## RBM4B RNA binding motif protein 4B, Equus caballus [F6VSG0]

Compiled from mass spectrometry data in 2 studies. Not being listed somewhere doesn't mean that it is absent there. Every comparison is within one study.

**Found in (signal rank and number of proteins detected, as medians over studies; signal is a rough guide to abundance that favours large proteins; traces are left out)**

- superficial digital flexor tendon — rank 2100 of 4600 (1 study)
- common digital extensor tendon — rank 2000 of 3800 (1 study)
- deep digital flexor tendon — rank 2000 of 3900 (1 study)
- articular cartilage — rank 2000 of 3000 (1 study)